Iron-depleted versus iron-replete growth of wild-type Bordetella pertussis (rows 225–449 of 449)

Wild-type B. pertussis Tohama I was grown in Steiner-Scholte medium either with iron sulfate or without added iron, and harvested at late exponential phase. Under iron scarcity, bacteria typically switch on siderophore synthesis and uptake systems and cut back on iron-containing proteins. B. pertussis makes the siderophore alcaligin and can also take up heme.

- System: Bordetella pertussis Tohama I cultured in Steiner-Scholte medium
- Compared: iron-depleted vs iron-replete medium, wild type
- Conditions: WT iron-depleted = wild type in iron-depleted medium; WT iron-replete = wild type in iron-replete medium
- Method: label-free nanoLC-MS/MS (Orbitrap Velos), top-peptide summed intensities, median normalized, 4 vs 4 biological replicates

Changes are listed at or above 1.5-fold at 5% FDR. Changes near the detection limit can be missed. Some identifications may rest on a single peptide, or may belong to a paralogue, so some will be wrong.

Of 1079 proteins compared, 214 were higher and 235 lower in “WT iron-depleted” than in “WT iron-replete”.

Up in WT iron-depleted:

| gene | name | fold change | same direction in | q |
| --- | --- | --- | --- | --- |
| queA | S-adenosylmethionine:tRNA ribosyltransferase-isomerase | 2.4× | 4/4 | 0.004 |
| rplC | Large ribosomal subunit protein uL3 | 2.4× | 4/4 | 0.003 |
| BP0428 | GntR-family transcriptional regulator | 2.3× | 4/4 | 0.04 |
| BP3710 | TetR-family transcriptional regulator | 2.3× | 4/4 | 0.02 |
| BP0499 | Tir chaperone protein (CesT) | 2.3× | 4/4 | 0.03 |
| BP1307 | thioredoxin-dependent peroxiredoxin | 2.3× | 4/4 | 0.03 |
| BP0224 | YCII-related domain-containing protein | 2.3× | 4/4 | 0.01 |
| cysS | Cysteine--tRNA ligase | 2.3× | 4/4 | 0.0009 |
| rkpK | UDP-glucose 6-dehydrogenase | 2.3× | 4/4 | 0.005 |
| hscB | Co-chaperone protein HscB homolog | 2.3× | 4/4 | 0.05 |
| BP1569 | Lipoprotein | 2.3× | 4/4 | 0.0001 |
| lysS | Lysine--tRNA ligase | 2.2× | 4/4 | 0.002 |
| tmk | Thymidylate kinase | 2.2× | 4/4 | 0.0002 |
| BP2446 | Large ribosomal RNA subunit accumulation protein YceD | 2.2× | 4/4 | 0.0003 |
| BP2715 | Glutathione-dependent peroxiredoxin | 2.2× | 4/4 | 0.001 |
| BP0680 | Glutaredoxin | 2.2× | 4/4 | 0.0007 |
| rplY | Large ribosomal subunit protein bL25 | 2.2× | 4/4 | 0.0004 |
| BP0777 | Probable Zinc-binding dehydrogenase | 2.2× | 4/4 | 0.0006 |
| BP3862 | Extracellular solute-binding protein | 2.2× | 4/4 | 0.003 |
| nusG | Transcription termination/antitermination protein NusG | 2.2× | 4/4 | 0.001 |
| ompQ | Outer membrane porin protein OmpQ | 2.2× | 4/4 | 0.03 |
| vag8 | Autotransporter | 2.1× | 4/4 | 0.04 |
| BP0356 | GntR-family transcription regulator | 2.1× | 4/4 | 0.02 |
| ahpD | Alkyl hydroperoxide reductase AhpD | 2.1× | 4/4 | 0.0004 |
| coaD | Phosphopantetheine adenylyltransferase | 2.1× | 4/4 | 0.006 |
| BP1297 | Lipoate-protein ligase A | 2.1× | 4/4 | 0.007 |
| BP3419 | NAD-dependent epimerase/dehydratase domain-containing protein | 2.1× | 4/4 | 0.05 |
| BP1189 | Lipoprotein | 2.1× | 4/4 | 0.005 |
| BP0178 | Lipoprotein | 2.1× | 4/4 | 0.005 |
| lolB | Outer-membrane lipoprotein LolB | 2× | 4/4 | 0.003 |
| BP2713 | Hydrolase | 2× | 4/4 | 0.03 |
| BP2652 | Exported protein | 1.9× | 4/4 | 0.002 |
| ugpQ | Glycerophosphoryl diester phosphodiesterase | 1.9× | 4/4 | 0.0008 |
| ppsA | Phosphoenolpyruvate synthase | 1.9× | 4/4 | 0.0008 |
| dcd | dCTP deaminase | 1.9× | 4/4 | 0.0004 |
| uup | ATP-binding protein Uup | 1.8× | 4/4 | 0.01 |
| clpX | ATP-dependent Clp protease ATP-binding subunit ClpX | 1.8× | 4/4 | 0.0005 |
| BP0182 | Iron-sulfur cluster carrier protein | 1.8× | 4/4 | 0.007 |
| glpK | Glycerol kinase | 1.8× | 4/4 | 0.02 |
| fim2 | Serotype 2 fimbrial subunit | 1.8× | 4/4 | 0.007 |
| dadA | D-amino acid dehydrogenase small subunit | 1.8× | 4/4 | 0.006 |
| dksA | RNA polymerase-binding transcription factor DksA | 1.8× | 4/4 | 0.003 |
| serC | Phosphoserine aminotransferase | 1.8× | 4/4 | 0.004 |
| glyA | Serine hydroxymethyltransferase | 1.8× | 4/4 | 0.0008 |
| tolB | Tol-Pal system protein TolB | 1.8× | 4/4 | 0.0009 |
| ribH | 6,7-dimethyl-8-ribityllumazine synthase | 1.8× | 4/4 | 0.02 |
| BP1506 | Exported protein | 1.8× | 4/4 | 0.04 |
| glmM | Phosphoglucosamine mutase | 1.8× | 4/4 | 0.03 |
| fimC | Outer membrane usher protein FimC | 1.7× | 4/4 | 0.05 |
| folP | Dihydropteroate synthase | 1.7× | 4/4 | 0.01 |
| BP0117 | Uncharacterized protein | 1.7× | 4/4 | 0.01 |
| BP0572 | Two-component response regulator | 1.7× | 4/4 | 0.001 |
| BP0628 | Pyruvate dehydrogenase E1 beta subunit | 1.7× | 4/4 | 0.008 |
| darP | Dual-action ribosomal maturation protein DarP | 1.7× | 4/4 | 0.05 |
| fabI | Enoyl-[acyl-carrier-protein] reductase [NADH] | 1.7× | 4/4 | 0.007 |
| mpl | UDP-N-acetylmuramate--L-alanyl-gamma-D-glutamyl-meso-2,6-diaminoheptandioate ligase | 1.7× | 4/4 | 0.02 |
| tatB | Sec-independent protein translocase protein TatB | 1.7× | 4/4 | 0.004 |
| dnaN | Beta sliding clamp | 1.6× | 4/4 | 0.001 |
| recA | Protein RecA | 1.6× | 4/4 | 0.009 |
| minE | Cell division topological specificity factor | 1.6× | 4/4 | 0.04 |
| BP3395 | DEAD-box ATP-dependent RNA helicase RhpA | 1.6× | 4/4 | 0.01 |
| BP2750 | Lipoprotein | 1.6× | 4/4 | 0.03 |
| parC | DNA topoisomerase 4 subunit A | 1.6× | 4/4 | 0.04 |
| minC | Probable septum site-determining protein MinC | 1.5× | 4/4 | 0.02 |
| purD | Phosphoribosylamine--glycine ligase | 1.5× | 4/4 | 0.008 |
| prfB | Peptide chain release factor 2 | 1.5× | 4/4 | 0.05 |
| pdxH | Pyridoxine/pyridoxamine 5'-phosphate oxidase | 1.5× | 4/4 | 0.01 |
| livJ | Leu/ile/val-binding protein | 1.5× | 4/4 | 0.04 |

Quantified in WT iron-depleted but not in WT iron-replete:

| gene | protein name | replicates detected |
| --- | --- | --- |
| BP1355 | Probable LacI-family transcriptional regulator | 4/4 |
| BP3052 | Gamma-glutamyltranspeptidase | 4/4 |
| rdgC | Recombination-associated protein RdgC | 4/4 |
| fpr | Ferredoxin--NADP reductase | 4/4 |
| BP3001 | Esterase | 4/4 |
| BP1203 | UPF0261 protein BP1203 | 4/4 |
| BP0183 | Exported protein | 4/4 |
| hemF | Oxygen-dependent coproporphyrinogen-III oxidase | 4/4 |
| BP0189 | Uncharacterized protein | 4/4 |
| BP2714 | Lipoprotein | 4/4 |
| BP0983 | LysR-family transcriptional regulator | 4/4 |
| BP2502 | Uncharacterized protein | 4/4 |
| BP2934 | Two component system response regulator | 4/4 |
| BP3489 | CinA C-terminal domain-containing protein | 4/4 |
| pncB | Nicotinate phosphoribosyltransferase | 4/4 |
| surE | 5'-nucleotidase SurE | 4/4 |
| BP3693 | LysR family regulatoy protein | 4/4 |
| BP0521 | UPF0339 protein BP0521 | 4/4 |
| nemA | N-ethylmaleimide reductase | 4/4 |
| BP1556 | YrdC-like domain-containing protein | 4/4 |
| BP3445 | NUDIX hydrolase | 4/4 |
| BP1083 | Membrane protein | 4/4 |
| BP1194 | GDP-mannose pyrophosphatase | 4/4 |
| BP0233 | GntR family transcriptional regulator | 4/4 |
| BP2071 | Molybdenum-binding protein | 4/4 |
| BP2959 | Integral membrane protein | 4/4 |
| BP1651 | TetR-family transcriptional regulator | 4/4 |
| BP1758 | Probable fatty acid desaturase | 4/4 |
| lep | Signal peptidase I | 4/4 |
| BP1115 | Probable hydrolase | 4/4 |
| BP1699 | Haloacid dehalogenase-like hydrolase | 4/4 |
| BP2395 | Glutathione transport system permease protein GsiC | 4/4 |
| BP3402 | Exported protein | 4/4 |
| BP3522 | Membrane protein | 4/4 |

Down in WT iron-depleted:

| gene name | protein | fold change | same direction in | q |
| --- | --- | --- | --- | --- |
| BP3575 | Exported protein | 3× | 4/4 | 0.002 |
| fhaB | Filamentous hemagglutinin | 3× | 4/4 | 0.0004 |
| fabZ | 3-hydroxyacyl-[acyl-carrier-protein] dehydratase FabZ | 3× | 4/4 | 0.0001 |
| BP1535 | Thiamine-pyrophosphate-requiring enzyme | 3× | 4/4 | 0.0001 |
| mraZ | Transcriptional regulator MraZ | 2.9× | 4/4 | 0.0002 |
| sdhA | Succinate dehydrogenase flavoprotein subunit | 2.9× | 4/4 | 5e-05 |
| ascD | CDP-6-deoxy-L-threo-D-glycero-4-hexulose-3-dehy drase reductase | 2.9× | 4/4 | 6e-05 |
| nuoF | NADH-quinone oxidoreductase subunit F | 2.8× | 4/4 | 0.0004 |
| BP1480 | Exported protein | 2.8× | 4/4 | 0.003 |
| bplC | Lipopolysaccharide biosynthesis protein | 2.7× | 4/4 | 0.008 |
| dut | Deoxyuridine 5'-triphosphate nucleotidohydrolase | 2.6× | 4/4 | 0.0001 |
| BP2017 | Haloacid-type dehydrogenase | 2.6× | 4/4 | 0.004 |
| BP1315 | Universal stress family protein | 2.6× | 4/4 | 0.02 |
| BP3425 | Carbonic anhydrase | 2.6× | 4/4 | 0.003 |
| BP3577 | ABC transporter ATP-binding protein | 2.5× | 4/4 | 0.03 |
| rlmB | 23S rRNA (guanosine-2'-O-)-methyltransferase RlmB | 2.5× | 4/4 | 0.001 |
| relA | GTP pyrophosphokinase | 2.5× | 4/4 | 0.04 |
| upp | Uracil phosphoribosyltransferase | 2.5× | 4/4 | 0.0001 |
| hmgcL | hydroxymethylglutaryl-CoA lyase | 2.5× | 4/4 | 0.007 |
| gltB | Glutamate synthase [NADPH] large chain | 2.5× | 4/4 | 0.006 |
| BP1900 | Exported protein | 2.5× | 4/4 | 0.004 |
| BP3130 | Cyclase | 2.4× | 4/4 | 0.03 |
| BP3828 | Amino acid ABC transporter ATP-binding protein | 2.4× | 4/4 | 0.0008 |
| BP2661 | Exported protein | 2.4× | 4/4 | 0.05 |
| adhI | S-(hydroxymethyl)glutathione dehydrogenase | 2.4× | 4/4 | 0.009 |
| sdhB | Succinate dehydrogenase iron-sulfur subunit | 2.3× | 4/4 | 0.0004 |
| rplX | Large ribosomal subunit protein uL24 | 2.3× | 4/4 | 0.003 |
| BP2068 | Exported protein | 2.3× | 4/4 | 0.0002 |
| tex | Protein tex | 2.3× | 4/4 | 0.04 |
| rpoD | RNA polymerase sigma factor RpoD | 2.3× | 4/4 | 0.001 |
| BP1445 | Probable acyl-CoA dehydrogenase | 2.3× | 4/4 | 0.03 |
| gltA | Citrate synthase | 2.2× | 4/4 | 0.0002 |
| BP3776 | MttA/Hcf106 family protein | 2.2× | 4/4 | 0.02 |
| BP1613 | Probable LysR-family transcriptional regulator | 2.2× | 4/4 | 0.003 |
| rplR | Large ribosomal subunit protein uL18 | 2.2× | 4/4 | 0.009 |
| BP3116 | site-specific DNA-methyltransferase (adenine-specific) | 2.2× | 4/4 | 0.01 |
| dapA | 4-hydroxy-tetrahydrodipicolinate synthase | 2.1× | 4/4 | 0.003 |
| bplD | UDP-N-acetylglucosamine 2-epimerase | 2.1× | 4/4 | 0.01 |
| thiD | hydroxymethylpyrimidine kinase | 2.1× | 4/4 | 0.01 |
| BP2411 | Heme-binding protein | 2.1× | 4/4 | 0.0003 |
| ppiD | Periplasmic chaperone PpiD | 2.1× | 4/4 | 0.0007 |
| amiC | N-acetylmuramoyl-L-alanine amidase AmiC | 2.1× | 4/4 | 0.02 |
| BP0721 | Probable aminotransferase | 2.1× | 4/4 | 0.03 |
| nuoC | NADH-quinone oxidoreductase subunit C | 2× | 4/4 | 0.004 |
| BP3528 | Cys/Met metabolism PLP-dependent enzyme | 2× | 4/4 | 0.003 |
| BP0169 | Exported protein | 2× | 4/4 | 0.0002 |
| ispH | 4-hydroxy-3-methylbut-2-enyl diphosphate reductase | 2× | 4/4 | 0.04 |
| gshB | Glutathione synthetase | 2× | 4/4 | 0.003 |
| lysA | Diaminopimelate decarboxylase | 1.9× | 4/4 | 0.0003 |
| nuoL | NADH-ubiquinone oxidoreductase, chain L | 1.9× | 4/4 | 0.04 |
| BP0516 | Lipoprotein | 1.9× | 4/4 | 0.007 |
| purF | Amidophosphoribosyltransferase | 1.9× | 4/4 | 0.003 |
| BP3809 | 8-oxo-dGTP diphosphatase | 1.9× | 4/4 | 0.007 |
| BP2291 | D-malate dehydrogenase (decarboxylating) | 1.9× | 4/4 | 0.01 |
| BP0561 | Exported protein | 1.9× | 4/4 | 0.006 |
| BP2336 | Probable Fe(2+)-trafficking protein | 1.8× | 4/4 | 0.01 |
| rplM | Large ribosomal subunit protein uL13 | 1.8× | 4/4 | 0.01 |
| BP3831 | ABC transporter periplasmic amino acid-binding protein | 1.8× | 4/4 | 0.003 |
| BP3084 | CobW C-terminal domain-containing protein | 1.8× | 4/4 | 0.001 |
| uvrD | DNA 3'-5' helicase | 1.8× | 4/4 | 0.04 |
| gloB | Hydroxyacylglutathione hydrolase | 1.8× | 4/4 | 0.0009 |
| uvrA2 | UvrABC system protein A | 1.8× | 4/4 | 0.004 |
| glnQ | Glutamine transport ATP-binding protein | 1.8× | 4/4 | 0.04 |
| BP1446 | 3-hydroxyisobutyryl-CoA hydrolase | 1.8× | 4/4 | 0.01 |
| nuoD | NADH-quinone oxidoreductase subunit D | 1.8× | 4/4 | 0.0009 |
| BP0624 | Substrate-CoA ligase | 1.7× | 4/4 | 0.01 |
| adk | Adenylate kinase | 1.7× | 4/4 | 0.003 |
| aroC | Chorismate synthase | 1.7× | 4/4 | 0.005 |
| BP0800 | Probable zinc-binding dehydrogenase | 1.7× | 4/4 | 0.002 |
| ileS | Isoleucine--tRNA ligase | 1.7× | 4/4 | 0.002 |
| pykA | Pyruvate kinase | 1.7× | 4/4 | 0.001 |
| clpA | ATP-dependent clp protease ATP-binding | 1.7× | 4/4 | 0.004 |
| nusB | Transcription antitermination protein NusB | 1.7× | 4/4 | 0.002 |
| queC | 7-cyano-7-deazaguanine synthase | 1.7× | 4/4 | 0.05 |
| BP0279 | Nif3-like dinuclear metal center hexameric protein | 1.7× | 4/4 | 0.002 |
| rpsH | Small ribosomal subunit protein uS8 | 1.7× | 4/4 | 0.04 |
| smoM | Periplasmic solute-binding protein | 1.7× | 4/4 | 0.01 |
| BP2785 | Aminotransferase | 1.6× | 4/4 | 0.007 |
| typA | Large ribosomal subunit assembly factor BipA | 1.6× | 4/4 | 0.002 |
| hupB | DNA-binding protein Hu-beta | 1.6× | 4/4 | 0.006 |
| BP2059 | Thiolase | 1.6× | 4/4 | 0.02 |
| moaC | Cyclic pyranopterin monophosphate synthase | 1.6× | 4/4 | 0.02 |
| nuoG | NADH-quinone oxidoreductase | 1.6× | 4/4 | 0.05 |
| BP3321 | Amidase | 1.6× | 4/4 | 0.004 |
| apaH | Bis(5'-nucleosyl)-tetraphosphatase, symmetrical | 1.6× | 4/4 | 0.01 |
| aspS | Aspartate--tRNA(Asp/Asn) ligase | 1.5× | 4/4 | 0.01 |
| BP3744 | Cytochrome c oxidase subunit 2 | 1.5× | 4/4 | 0.007 |
| BP2757 | Cold shock-like protein CspA | 1.5× | 4/4 | 0.04 |
| BP0217 | 3-hydroxybutyryl-CoA dehydrogenase | 1.5× | 4/4 | 0.01 |

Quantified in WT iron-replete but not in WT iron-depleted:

| gene | protein name | replicates detected |
| --- | --- | --- |
| BP2352 | Periplasmic substrate-binding transport protein | 4/4 |
| kynA | Tryptophan 2,3-dioxygenase | 4/4 |
| BP2500 | Thioredoxin | 4/4 |
| tviD | N-terminal region of capsular polysaccharide biosynthesis protein (Partial) | 4/4 |
| BP0325 | Membrane protein | 4/4 |
| BP1123 | Membrane protein | 4/4 |
| prpC | Citrate synthase | 4/4 |
| lrp | Leucine-responsive regulatory protein | 4/4 |
| BP2420 | Lipopolysaccharide export system permease protein LptF | 4/4 |
| BP1257 | Membrane protein | 4/4 |
| BP2110 | Exodeoxyribonuclease III | 4/4 |
| BP3588 | Peptidase | 4/4 |
| BP3659 | Glutathione S-transferase | 4/4 |
| BP2986 | Integral membrane protein | 4/4 |
| BP0334 | Exported protein | 4/4 |
| orn | Oligoribonuclease | 4/4 |
| uppP | Undecaprenyl-diphosphatase | 4/4 |
| BP0878 | Phospholipase A1 | 4/4 |
| mobA | Molybdenum cofactor guanylyltransferase | 4/4 |
| BP1471 | Molecular chaperone | 4/4 |
| BP3547 | GntR family regulatory protein | 4/4 |
| lpxA | Acyl-[acyl-carrier-protein]--UDP-N-acetylglucosamine O-acyltransferase | 4/4 |
| BP3411 | Xaa-Pro aminopeptidase | 4/4 |
| BP3146 | asparagine synthase (glutamine-hydrolyzing) | 4/4 |
| sspB | Stringent starvation protein B | 4/4 |
| ispG | 4-hydroxy-3-methylbut-2-en-1-yl diphosphate synthase (flavodoxin) | 4/4 |
| gatC | Aspartyl/glutamyl-tRNA(Asn/Gln) amidotransferase subunit C | 4/4 |
| BP3574 | Branched-chain amino acid transport permease | 4/4 |
| BP3652 | Cytochrome c asssembly protein | 4/4 |
| prfA | Peptide chain release factor 1 | 4/4 |
| BP3573 | Branched-chain amino acid transport permease | 4/4 |
| glcD | Glycolate oxidase subunit | 4/4 |
| BP3401 | AB hydrolase-1 domain-containing protein | 4/4 |
| BP2802 | Exported protein | 4/4 |